Oryza sativa HpcH/HpaI aldolase/citrate lyase domain-containing protein (OsJ_30095) [B9G4P5]

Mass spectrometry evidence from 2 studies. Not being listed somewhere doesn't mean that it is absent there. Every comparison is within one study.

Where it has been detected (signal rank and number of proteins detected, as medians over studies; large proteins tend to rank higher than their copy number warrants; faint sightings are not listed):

• seed | #1100 of 6000 (1 study)
• leaf | #3300 of 7700 (2 studies, 2000 to 4600)

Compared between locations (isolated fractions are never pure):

• seed vs leaf, in Oryza sativa: 6.8-fold higher (n=3)